**Aedes aegypti Aminopeptidase (5576957)**

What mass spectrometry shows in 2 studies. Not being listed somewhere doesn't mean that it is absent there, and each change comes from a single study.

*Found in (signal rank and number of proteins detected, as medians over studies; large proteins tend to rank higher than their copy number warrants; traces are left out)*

- embryo (Aedes aegypti with Wolbachia pipientis)  no. 110 of 1000 (1 study)
- testis (Aedes aegypti with Wolbachia pipientis)  no. 210 of 2400 (1 study)
- Aag-2 cells  no. 600 of 1400 (1 study)
- Aag-2 cells (Aedes aegypti with Chikungunya virus)  no. 580 of 1300 (1 study)